# His-Ile

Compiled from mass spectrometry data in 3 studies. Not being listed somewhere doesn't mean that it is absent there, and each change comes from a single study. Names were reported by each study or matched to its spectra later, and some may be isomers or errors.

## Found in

A549 cells (Homo sapiens): 1 study
A549 cells (Homo sapiens with Rickettsia parkeri): 1 study
cecal contents (Mus musculus): 1 study
cecal contents (Mus musculus with Eggerthella lenta): 1 study
large intestine contents (Mus musculus): 1 study
large intestine contents (Mus musculus with Eggerthella lenta): 1 study
small intestine contents (Mus musculus): 1 study
small intestine contents (Mus musculus with Eggerthella lenta): 1 study
cultured cells (Veillonella parvula): 1 study
feces (microbial community with Homo sapiens): 1 study

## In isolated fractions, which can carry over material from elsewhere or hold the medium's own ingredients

cultured cells, culture medium (Veillonella parvula): 1 study